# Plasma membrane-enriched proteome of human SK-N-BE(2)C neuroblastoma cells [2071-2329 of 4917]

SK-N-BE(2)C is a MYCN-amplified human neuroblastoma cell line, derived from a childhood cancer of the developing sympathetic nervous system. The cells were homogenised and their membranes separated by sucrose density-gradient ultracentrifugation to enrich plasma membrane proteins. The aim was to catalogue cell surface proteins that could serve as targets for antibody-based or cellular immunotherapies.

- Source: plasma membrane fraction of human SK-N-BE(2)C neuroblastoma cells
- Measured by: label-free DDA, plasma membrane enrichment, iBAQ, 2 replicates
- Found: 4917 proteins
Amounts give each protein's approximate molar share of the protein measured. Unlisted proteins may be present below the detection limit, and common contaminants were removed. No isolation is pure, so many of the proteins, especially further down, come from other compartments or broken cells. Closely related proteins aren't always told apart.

| rank | gene | description | amount (ppm) | found in |
| --- | --- | --- | --- | --- |
| 2071 | MRPS30 | Large ribosomal subunit protein mL65 | 26 | 2/2 |
| 2072 | ARMCX3 | Armadillo repeat-containing X-linked protein 3 | 26 | 2/2 |
| 2073 | RFC5 | Replication factor C subunit 5 | 26 | 2/2 |
| 2074 | MPST | 3-mercaptopyruvate sulfurtransferase | 26 | 2/2 |
| 2075 | NOP10 | H/ACA ribonucleoprotein complex subunit 3 | 26 | 1/2 |
| 2076 | PRKAG1 | 5'-AMP-activated protein kinase subunit gamma-1 | 26 | 2/2 |
| 2077 | NUDT21 | Cleavage and polyadenylation specificity factor subunit 5 | 26 | 2/2 |
| 2078 | MRPS2 | Small ribosomal subunit protein uS2m | 26 | 2/2 |
| 2079 | MICU1 | Calcium uptake protein 1, mitochondrial | 26 | 2/2 |
| 2080 | CEND1 | Cell cycle exit and neuronal differentiation protein 1 | 26 | 2/2 |
| 2081 | VLDLR | Very low-density lipoprotein receptor | 26 | 2/2 |
| 2082 | NAT14 | Probable N-acetyltransferase 14 | 26 | 2/2 |
| 2083 | CKAP5 | Cytoskeleton-associated protein 5 | 26 | 2/2 |
| 2084 | NUDT5 | ADP-sugar pyrophosphatase | 26 | 2/2 |
| 2085 | NEDD8 | Ubiquitin-like protein NEDD8 | 26 | 1/2 |
| 2086 | SLC35A1 | CMP-sialic acid transporter | 26 | 2/2 |
| 2087 | SLC26A2 | Sulfate transporter | 26 | 2/2 |
| 2088 | HMGCR | 3-hydroxy-3-methylglutaryl-coenzyme A reductase | 26 | 2/2 |
| 2089 | SLC19A1 | Reduced folate transporter | 26 | 2/2 |
| 2090 | CAMK4 | Calcium/calmodulin-dependent protein kinase type IV | 26 | 2/2 |
| 2091 | RALY | RNA-binding protein Raly | 26 | 2/2 |
| 2092 | UBA5 | Ubiquitin-like modifier-activating enzyme 5 | 26 | 2/2 |
| 2093 | RPA2 | Replication protein A 32 kDa subunit | 26 | 2/2 |
| 2094 | FNTA | Protein farnesyltransferase/geranylgeranyltransferase type-1 subunit alpha | 26 | 2/2 |
| 2095 | SF3B1 | Splicing factor 3B subunit 1 | 26 | 2/2 |
| 2096 | CNOT9 | CCR4-NOT transcription complex subunit 9 | 26 | 2/2 |
| 2097 | ANTXR2 | Anthrax toxin receptor 2 | 26 | 2/2 |
| 2098 | MFN1 | Mitofusin-1 | 25 | 2/2 |
| 2099 | SRP72 | Signal recognition particle subunit SRP72 | 25 | 2/2 |
| 2100 | SYNPO2 | Synaptopodin-2 | 25 | 2/2 |
| 2101 | UQCC6 | Ubiquinol-cytochrome c reductase complex assembly factor 6 | 25 | 1/2 |
| 2102 | PAIP2 | Polyadenylate-binding protein-interacting protein 2 | 25 | 2/2 |
| 2103 | ABCF1 | ATP-binding cassette sub-family F member 1 | 25 | 2/2 |
| 2104 | COPS7B | COP9 signalosome complex subunit 7b | 25 | 2/2 |
| 2105 | GPRIN1 | G protein-regulated inducer of neurite outgrowth 1 | 25 | 2/2 |
| 2106 | ELAVL3 | ELAV-like protein 3 | 25 | 2/2 |
| 2107 | ATP2B3 | Plasma membrane calcium-transporting ATPase 3 | 25 | 2/2 |
| 2108 | KIAA0319L | Dyslexia-associated protein KIAA0319-like protein | 25 | 2/2 |
| 2109 | RAB39B | Ras-related protein Rab-39B | 25 | 2/2 |
| 2110 | EIF3I | Eukaryotic translation initiation factor 3 subunit I | 25 | 2/2 |
| 2111 | LUC7L2 | Putative RNA-binding protein Luc7-like 2 | 25 | 2/2 |
| 2112 | SLC35E3 | Solute carrier family 35 member E3 | 25 | 2/2 |
| 2113 | KPNA3 | Importin subunit alpha-4 | 25 | 2/2 |
| 2114 | NECAB3 | N-terminal EF-hand calcium-binding protein 3 | 25 | 2/2 |
| 2115 | FUT8 | Alpha-(1,6)-fucosyltransferase | 25 | 2/2 |
| 2116 | MOB4 | MOB-like protein phocein | 25 | 2/2 |
| 2117 | CRELD1 | Protein disulfide isomerase CRELD1 | 25 | 2/2 |
| 2118 | UBE2K | Ubiquitin-conjugating enzyme E2 K | 25 | 2/2 |
| 2119 | PPDPF | Pancreatic progenitor cell differentiation and proliferation factor | 25 | 2/2 |
| 2120 | VMA12 | Vacuolar ATPase assembly protein VMA12 | 25 | 2/2 |
| 2121 | COPS2 | COP9 signalosome complex subunit 2 | 25 | 2/2 |
| 2122 | NIP7 | 60S ribosome subunit biogenesis protein NIP7 homolog | 25 | 2/2 |
| 2123 | PPP1R7 | Protein phosphatase 1 regulatory subunit 7 | 25 | 2/2 |
| 2124 | MGAT5 | Alpha-1,6-mannosylglycoprotein 6-beta-N-acetylglucosaminyltransferase A | 25 | 2/2 |
| 2125 | SLC29A3 | Equilibrative nucleoside transporter 3 | 25 | 2/2 |
| 2126 | ADAM15 | Disintegrin and metalloproteinase domain-containing protein 15 | 25 | 2/2 |
| 2127 | MTAP | S-methyl-5'-thioadenosine phosphorylase | 25 | 2/2 |
| 2128 | TALDO1 | Transaldolase | 25 | 2/2 |
| 2129 | CUL3 | Cullin-3 | 25 | 2/2 |
| 2130 | TSG101 | Tumor susceptibility gene 101 protein | 24 | 2/2 |
| 2131 | GOLGB1 | Golgin subfamily B member 1 | 24 | 2/2 |
| 2132 | NAMPT | Nicotinamide phosphoribosyltransferase | 24 | 2/2 |
| 2133 | CUL5 | Cullin-5 | 24 | 2/2 |
| 2134 | THSD7A | Thrombospondin type-1 domain-containing protein 7A | 24 | 2/2 |
| 2135 | SLC25A40 | Mitochondrial glutathione transporter SLC25A40 | 24 | 2/2 |
| 2136 | ISLR | Immunoglobulin superfamily containing leucine-rich repeat protein | 24 | 2/2 |
| 2137 | RAP1GDS1 | Rap1 GTPase-GDP dissociation stimulator 1 | 24 | 2/2 |
| 2138 | UGCG | Ceramide glucosyltransferase | 24 | 2/2 |
| 2139 | NUP205 | Nuclear pore complex protein Nup205 | 24 | 2/2 |
| 2140 | BLOC1S2 | Biogenesis of lysosome-related organelles complex 1 subunit 2 | 24 | 2/2 |
| 2141 | P3H4 | Endoplasmic reticulum protein SC65 | 24 | 2/2 |
| 2142 | ERBIN | Erbin | 24 | 2/2 |
| 2143 | NMT1 | Glycylpeptide N-tetradecanoyltransferase 1 | 24 | 2/2 |
| 2144 | AGPAT3 | 1-acyl-sn-glycerol-3-phosphate acyltransferase gamma | 24 | 2/2 |
| 2145 | XPO5 | Exportin-5 | 24 | 2/2 |
| 2146 | PSMD1 | 26S proteasome non-ATPase regulatory subunit 1 | 24 | 2/2 |
| 2147 | TMEM9B | Transmembrane protein 9B | 24 | 2/2 |
| 2148 | WDR77 | Methylosome protein WDR77 | 24 | 2/2 |
| 2149 | TMOD3 | Tropomodulin-3 | 24 | 2/2 |
| 2150 | PTMS | Parathymosin | 24 | 1/2 |
| 2151 | PFKL | ATP-dependent 6-phosphofructokinase, liver type | 24 | 2/2 |
| 2152 | SDF2 | Stromal cell-derived factor 2 | 24 | 1/2 |
| 2153 | SLC4A2 | Anion exchange protein 2 | 24 | 2/2 |
| 2154 | EIF2AK2 | Interferon-induced, double-stranded RNA-activated protein kinase | 24 | 2/2 |
| 2155 | NPTN | Neuroplastin | 24 | 2/2 |
| 2156 | PTPRS | Receptor-type tyrosine-protein phosphatase S | 24 | 2/2 |
| 2157 | ACADM | Medium-chain specific acyl-CoA dehydrogenase, mitochondrial | 24 | 2/2 |
| 2158 | ACACA | Acetyl-CoA carboxylase 1 | 24 | 2/2 |
| 2159 | NOP2 | 28S rRNA (cytosine(4447)-C(5))-methyltransferase | 24 | 2/2 |
| 2160 | EPB41L5 | Band 4.1-like protein 5 | 24 | 2/2 |
| 2161 | WASF1 | Actin-binding protein WASF1 | 24 | 2/2 |
| 2162 | LEMD2 | LEM domain-containing protein 2 | 23 | 2/2 |
| 2163 | LRCH2 | Leucine-rich repeat and calponin homology domain-containing protein 2 | 23 | 2/2 |
| 2164 | RNPS1 | RNA-binding protein with serine-rich domain 1 | 23 | 2/2 |
| 2165 | FKBP11 | Peptidyl-prolyl cis-trans isomerase FKBP11 | 23 | 2/2 |
| 2166 | HACD2 | Very-long-chain (3R)-3-hydroxyacyl-CoA dehydratase 2 | 23 | 2/2 |
| 2167 | CHMP2A | Charged multivesicular body protein 2a | 23 | 2/2 |
| 2168 | GADD45GIP1 | Large ribosomal subunit protein mL64 | 23 | 2/2 |
| 2169 | PI4KA | Phosphatidylinositol 4-kinase alpha | 23 | 2/2 |
| 2170 | SEPTIN8 | Septin-8 | 23 | 2/2 |
| 2171 | SFRP1 | Secreted frizzled-related protein 1 | 23 | 2/2 |
| 2172 | PARVB | Beta-parvin | 23 | 1/2 |
| 2173 | MAPK1 | Mitogen-activated protein kinase 1 | 23 | 2/2 |
| 2174 | CHST14 | Carbohydrate sulfotransferase 14 | 23 | 2/2 |
| 2175 | PAFAH1B1 | Platelet-activating factor acetylhydrolase IB subunit beta | 23 | 2/2 |
| 2176 | KCNK3 | Potassium channel subfamily K member 3 | 23 | 2/2 |
| 2177 | CLSTN2 | Calsyntenin-2 | 23 | 2/2 |
| 2178 | DR1 | Protein Dr1 | 23 | 2/2 |
| 2179 | TNPO1 | Transportin-1 | 23 | 2/2 |
| 2180 | NPDC1 | Neural proliferation differentiation and control protein 1 | 23 | 2/2 |
| 2181 | AP1S1 | AP-1 complex subunit sigma-1A | 23 | 2/2 |
| 2182 | TIMM10 | Mitochondrial import inner membrane translocase subunit Tim10 | 23 | 1/2 |
| 2183 | PCSK1N | ProSAAS | 23 | 2/2 |
| 2184 | PLPPR4 | Phospholipid phosphatase-related protein type 4 | 23 | 2/2 |
| 2185 | AGPAT4 | 1-acyl-sn-glycerol-3-phosphate acyltransferase delta | 23 | 2/2 |
| 2186 | NAPB | Beta-soluble NSF attachment protein | 23 | 2/2 |
| 2187 | ARL3 | ADP-ribosylation factor-like protein 3 | 23 | 2/2 |
| 2188 | MRPL38 | Large ribosomal subunit protein mL38 | 23 | 2/2 |
| 2189 | IFI30 | Gamma-interferon-inducible lysosomal thiol reductase | 23 | 2/2 |
| 2190 | GGCX | Vitamin K-dependent gamma-carboxylase | 23 | 2/2 |
| 2191 | GBF1 | Golgi-specific brefeldin A-resistance guanine nucleotide exchange factor 1 | 23 | 2/2 |
| 2192 | HMGA1 | High mobility group protein HMG-I/HMG-Y | 23 | 1/2 |
| 2193 | SF3B3 | Splicing factor 3B subunit 3 | 23 | 2/2 |
| 2194 | LARP1 | La-related protein 1 | 23 | 2/2 |
| 2195 | SCO1 | Protein SCO1 homolog, mitochondrial | 23 | 2/2 |
| 2196 | NECTIN3 | Nectin-3 | 23 | 2/2 |
| 2197 | COMMD5 | COMM domain-containing protein 5 | 23 | 2/2 |
| 2198 | MRPS21 | Small ribosomal subunit protein bS21m | 23 | 1/2 |
| 2199 | NTPCR | Cancer-related nucleoside-triphosphatase | 23 | 2/2 |
| 2200 | MFSD10 | Major facilitator superfamily domain-containing protein 10 | 22 | 2/2 |
| 2201 | JAM2 | Junctional adhesion molecule B | 22 | 2/2 |
| 2202 | GGT7 | Glutathione hydrolase 7 | 22 | 2/2 |
| 2203 | FAM3A | Protein FAM3A | 22 | 2/2 |
| 2204 | TPST1 | Protein-tyrosine sulfotransferase 1 | 22 | 2/2 |
| 2205 | EIF4EBP2 | Eukaryotic translation initiation factor 4E-binding protein 2 | 22 | 2/2 |
| 2206 | RTTN | Rotatin | 22 | 2/2 |
| 2207 | POGLUT1 | Protein O-glucosyltransferase 1 | 22 | 2/2 |
| 2208 | NPM3 | Nucleoplasmin-3 | 22 | 2/2 |
| 2209 | SLC52A2 | Solute carrier family 52, riboflavin transporter, member 2 | 22 | 2/2 |
| 2210 | PARL | Presenilin-associated rhomboid-like protein, mitochondrial | 22 | 2/2 |
| 2211 | NAGLU | Alpha-N-acetylglucosaminidase | 22 | 2/2 |
| 2212 | EFR3B | Protein EFR3 homolog B | 22 | 2/2 |
| 2213 | NRBP1 | Nuclear receptor-binding protein | 22 | 2/2 |
| 2214 | FKBP9 | Peptidyl-prolyl cis-trans isomerase FKBP9 | 22 | 2/2 |
| 2215 | KIF2A | Kinesin-like protein KIF2A | 22 | 2/2 |
| 2216 | SLC25A29 | Mitochondrial basic amino acids transporter | 22 | 2/2 |
| 2217 | TMOD2 | Tropomodulin-2 | 22 | 2/2 |
| 2218 | SUMF2 | Inactive C-alpha-formylglycine-generating enzyme 2 | 22 | 2/2 |
| 2219 | TSFM | Elongation factor Ts, mitochondrial | 22 | 2/2 |
| 2220 | CHST12 | Carbohydrate sulfotransferase 12 | 22 | 2/2 |
| 2221 | SNAP29 | Synaptosomal-associated protein 29 | 22 | 2/2 |
| 2222 | SPPL2A | Signal peptide peptidase-like 2A | 22 | 2/2 |
| 2223 | RMND1 | Required for meiotic nuclear division protein 1 homolog | 22 | 2/2 |
| 2224 | PRKAA1 | 5'-AMP-activated protein kinase catalytic subunit alpha-1 | 22 | 2/2 |
| 2225 | HSPBP1 | Hsp70-binding protein 1 | 22 | 2/2 |
| 2226 | TIMP1 | Metalloproteinase inhibitor 1 | 22 | 2/2 |
| 2227 | TRIM28 | Transcription intermediary factor 1-beta | 22 | 2/2 |
| 2228 | CBX5 | Chromobox protein homolog 5 | 21 | 1/2 |
| 2229 | TMEM178B | Transmembrane protein 178B | 21 | 2/2 |
| 2230 | IDH1 | Isocitrate dehydrogenase [NADP] cytoplasmic | 21 | 2/2 |
| 2231 | NF2 | Merlin | 21 | 2/2 |
| 2232 | SH3BP4 | SH3 domain-binding protein 4 | 21 | 2/2 |
| 2233 | MRPL42 | Large ribosomal subunit protein mL42 | 21 | 1/2 |
| 2234 | DNAJA3 | DnaJ homolog subfamily A member 3, mitochondrial | 21 | 2/2 |
| 2235 | PCBD1 | Pterin-4-alpha-carbinolamine dehydratase | 21 | 2/2 |
| 2236 | LAP3 | Cytosol aminopeptidase | 21 | 2/2 |
| 2237 | ARL2 | ADP-ribosylation factor-like protein 2 | 21 | 1/2 |
| 2238 | CUX1 | Protein CASP | 21 | 2/2 |
| 2239 | USP39 | Ubiquitin carboxyl-terminal hydrolase 39 | 21 | 2/2 |
| 2240 | CPSF6 | Cleavage and polyadenylation specificity factor subunit 6 | 21 | 2/2 |
| 2241 | AIP | AH receptor-interacting protein | 21 | 2/2 |
| 2242 | DHX30 | ATP-dependent RNA helicase DHX30 | 21 | 2/2 |
| 2243 | MZT2B/MZT2A | Mitotic-spindle organizing protein 2B | 21 | 2/2 |
| 2244 | FKBP7 | Peptidyl-prolyl cis-trans isomerase FKBP7 | 21 | 2/2 |
| 2245 | TUBB4A | Tubulin beta-4A chain | 21 | 2/2 |
| 2246 | TAGLN3 | Transgelin-3 | 21 | 2/2 |
| 2247 | MRPS22 | Small ribosomal subunit protein mS22 | 21 | 2/2 |
| 2248 | SUN1 | SUN domain-containing protein 1 | 21 | 2/2 |
| 2249 | PRKAR2B | cAMP-dependent protein kinase type II-beta regulatory subunit | 21 | 2/2 |
| 2250 | MTHFD2 | Bifunctional methylenetetrahydrofolate dehydrogenase/cyclohydrolase, mitochondrial | 21 | 2/2 |
| 2251 | USP14 | Ubiquitin carboxyl-terminal hydrolase 14 | 21 | 2/2 |
| 2252 | TOLLIP | Toll-interacting protein | 21 | 2/2 |
| 2253 | GXYLT1 | Glucoside xylosyltransferase 1 | 21 | 2/2 |
| 2254 | LSM4 | U6 snRNA-associated Sm-like protein LSm4 | 21 | 2/2 |
| 2255 | SLC20A2 | Sodium-dependent phosphate transporter 2 | 21 | 2/2 |
| 2256 | TXNL1 | Thioredoxin-like protein 1 | 21 | 2/2 |
| 2257 | PSEN2 | Presenilin-2 | 21 | 2/2 |
| 2258 | BORCS6 | BLOC-1-related complex subunit 6 | 21 | 2/2 |
| 2259 | SLC36A1 | Proton-coupled amino acid transporter 1 | 21 | 2/2 |
| 2260 | ORAI2 | Protein orai-2 | 21 | 2/2 |
| 2261 | SLC23A2 | Solute carrier family 23 member 2 | 21 | 2/2 |
| 2262 | SRSF10 | Serine/arginine-rich splicing factor 10 | 21 | 1/2 |
| 2263 | PTPRR | Receptor-type tyrosine-protein phosphatase R | 21 | 2/2 |
| 2264 | SPPL3 | Signal peptide peptidase-like 3 | 21 | 1/2 |
| 2265 | BCAP29 | B-cell receptor-associated protein 29 | 20 | 2/2 |
| 2266 | TMUB2 | Transmembrane and ubiquitin-like domain-containing protein 2 | 20 | 2/2 |
| 2267 | TMX2 | Thioredoxin-related transmembrane protein 2 | 20 | 2/2 |
| 2268 | TM2D3 | TM2 domain-containing protein 3 | 20 | 2/2 |
| 2269 | TWF1 | Twinfilin-1 | 20 | 2/2 |
| 2270 | SLC27A4 | Long-chain fatty acid transport protein 4 | 20 | 2/2 |
| 2271 | MRPL22 | Large ribosomal subunit protein uL22m | 20 | 2/2 |
| 2272 | TMEM248 | Transmembrane protein 248 | 20 | 2/2 |
| 2273 | CAPNS1 | Calpain small subunit 1 | 20 | 2/2 |
| 2274 | ETF1 | Eukaryotic peptide chain release factor subunit 1 | 20 | 2/2 |
| 2275 | PSMD8 | 26S proteasome non-ATPase regulatory subunit 8 | 20 | 2/2 |
| 2276 | EIF3J | Eukaryotic translation initiation factor 3 subunit J | 20 | 2/2 |
| 2277 | CNST | Consortin | 20 | 2/2 |
| 2278 | SNRPN/SNRPB | Small nuclear ribonucleoprotein-associated protein N | 20 | 2/2 |
| 2279 | BOP1 | Ribosome biogenesis protein BOP1 | 20 | 2/2 |
| 2280 | PPP2R5C | Serine/threonine-protein phosphatase 2A 56 kDa regulatory subunit gamma isoform | 20 | 2/2 |
| 2281 | MIEF1 | Mitochondrial dynamics protein MIEF1 | 20 | 2/2 |
| 2282 | CPLX2 | Complexin-2 | 20 | 2/2 |
| 2283 | ACOT8 | Acyl-coenzyme A thioesterase 8 | 20 | 2/2 |
| 2284 | MRPS7 | Small ribosomal subunit protein uS7m | 20 | 2/2 |
| 2285 | TMED3 | Transmembrane emp24 domain-containing protein 3 | 20 | 2/2 |
| 2286 | SLC18B1 | MFS-type transporter SLC18B1 | 20 | 2/2 |
| 2287 | MT-CO3 | Cytochrome c oxidase subunit 3 | 20 | 1/2 |
| 2288 | TM7SF3 | Transmembrane 7 superfamily member 3 | 20 | 2/2 |
| 2289 | ALG9 | Alpha-1,2-mannosyltransferase ALG9 | 20 | 2/2 |
| 2290 | EFNA5 | Ephrin-A5 | 20 | 2/2 |
| 2291 | CCNB1 | G2/mitotic-specific cyclin-B1 | 20 | 2/2 |
| 2292 | EIF3H | Eukaryotic translation initiation factor 3 subunit H | 20 | 2/2 |
| 2293 | ZDHHC5 | Palmitoyltransferase ZDHHC5 | 20 | 2/2 |
| 2294 | SEPTIN5 | Septin-5 | 20 | 2/2 |
| 2295 | DTD1 | D-aminoacyl-tRNA deacylase 1 | 20 | 2/2 |
| 2296 | PCDHGC3 | Protocadherin gamma-C3 | 20 | 2/2 |
| 2297 | DDI2 | Protein DDI1 homolog 2 | 20 | 1/2 |
| 2298 | HEATR1 | HEAT repeat-containing protein 1 | 20 | 2/2 |
| 2299 | RCC2 | Protein RCC2 | 20 | 2/2 |
| 2300 | SIDT2 | SID1 transmembrane family member 2 | 20 | 2/2 |
| 2301 | SNF8 | Vacuolar-sorting protein SNF8 | 20 | 2/2 |
| 2302 | PSMF1 | Proteasome inhibitor PI31 subunit | 19 | 2/2 |
| 2303 | EXD2 | Exonuclease 3'-5' domain-containing protein 2 | 19 | 2/2 |
| 2304 | RFC2 | Replication factor C subunit 2 | 19 | 2/2 |
| 2305 | CCNYL1 | Cyclin-Y-like protein 1 | 19 | 2/2 |
| 2306 | CDK6 | Cyclin-dependent kinase 6 | 19 | 2/2 |
| 2307 | NTMT1 | N-terminal Xaa-Pro-Lys N-methyltransferase 1 | 19 | 2/2 |
| 2308 | TOM1 | Target of Myb1 membrane trafficking protein | 19 | 2/2 |
| 2309 | UBAC2 | Ubiquitin-associated domain-containing protein 2 | 19 | 2/2 |
| 2310 | SSB | Lupus La protein | 19 | 2/2 |
| 2311 | SRC | Proto-oncogene tyrosine-protein kinase Src | 19 | 2/2 |
| 2312 | MRPL53 | Large ribosomal subunit protein mL53 | 19 | 2/2 |
| 2313 | ATG3 | Ubiquitin-like-conjugating enzyme ATG3 | 19 | 2/2 |
| 2314 | ITGA9 | Integrin alpha-9 | 19 | 2/2 |
| 2315 | ORMDL3 | ORM1-like protein 3 | 19 | 1/2 |
| 2316 | TWF2 | Twinfilin-2 | 19 | 2/2 |
| 2317 | GOLGA5 | Golgin subfamily A member 5 | 19 | 2/2 |
| 2318 | EDF1 | Endothelial differentiation-related factor 1 | 19 | 2/2 |
| 2319 | ARPC1B | Actin-related protein 2/3 complex subunit 1B | 19 | 2/2 |
| 2320 | MRPL14 | Large ribosomal subunit protein uL14m | 19 | 2/2 |
| 2321 | LSM7 | U6 snRNA-associated Sm-like protein LSm7 | 19 | 2/2 |
| 2322 | TRAPPC2B/TRAPPC2 | Trafficking protein particle complex subunit 2B | 19 | 2/2 |
| 2323 | PDHA1 | Pyruvate dehydrogenase E1 component subunit alpha, somatic form, mitochondrial | 19 | 2/2 |
| 2324 | RAB12 | Ras-related protein Rab-12 | 19 | 2/2 |
| 2325 | GLCE | D-glucuronyl C5-epimerase | 19 | 2/2 |
| 2326 | PHYHIPL | Phytanoyl-CoA hydroxylase-interacting protein-like | 19 | 2/2 |
| 2327 | MGAT4B | Alpha-1,3-mannosyl-glycoprotein 4-beta-N-acetylglucosaminyltransferase B | 19 | 2/2 |
| 2328 | LMBR1 | Limb region 1 protein homolog | 19 | 2/2 |
| 2329 | PDIA5 | Protein disulfide-isomerase A5 | 19 | 2/2 |